== Glycerol metabolism activator (agmR) in Pseudomonas putida ==

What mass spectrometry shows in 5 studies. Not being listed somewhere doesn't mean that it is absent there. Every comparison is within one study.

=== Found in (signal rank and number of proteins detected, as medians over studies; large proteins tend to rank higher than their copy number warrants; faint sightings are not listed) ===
  cultured cells — rank 1300 of 2000 (3 studies, 930 to 1300)

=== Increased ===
  isoprenol vs no isoprenol [Pseudomonas putida KT2440 strain HGL0640 cultured in M9 glucose medium]: 1.6-fold (n=3)
  1 g/L isoprenol vs glucose [Pseudomonas putida KT2440 wild-type cells carrying plasmid pTE518]: 11-fold (n=2)
  2 g/L isoprenol vs glucose [Pseudomonas putida KT2440 wild-type cells carrying plasmid pTE518]: 9.4-fold (n=2)
  acetate vs glucose as sole carbon source [rhamnolipid-producing Pseudomonas putida JAG1 (KT2440 derivative) cells grown in M9 mineral medium]: 1.5-fold (n=5)

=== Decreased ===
  isoprenol vs no isoprenol [Pseudomonas putida KT2440 strain HGL0500 cultured in M9 glucose medium]: 2.6-fold (n=3)
  isoprenol vs no isoprenol [Pseudomonas putida KT2440 strain HGL0638 cultured in M9 glucose medium]: 3.4-fold (n=3)
  CRISPRi PP_0368+PP_0437 vs control strain [Pseudomonas putida KT2440 CRISPRi strains engineered for isoprenol production]: quantified only in control (n=3)
  CRISPRi PP_0368+PP_0528+PP_0812 vs control strain [Pseudomonas putida KT2440 CRISPRi strains engineered for isoprenol production]: quantified only in control (n=3)
  CRISPRi PP_0368+PP_0751+PP_0812+PP_0815 vs control strain [Pseudomonas putida KT2440 CRISPRi strains engineered for isoprenol production]: quantified only in control (n=3)
  CRISPRi PP_0368+PP_0751+PP_0812 vs control strain [Pseudomonas putida KT2440 CRISPRi strains engineered for isoprenol production]: quantified only in control (n=3); this study has 16 more such comparisons
  0.5 uM PQQ vs DMSO, start-phase culture [Pseudomonas putida KT2440 cells]: 2.2-fold (n=4)
  50 uM PQQ vs DMSO, start-phase culture [Pseudomonas putida KT2440 cells]: 1.6-fold (n=4)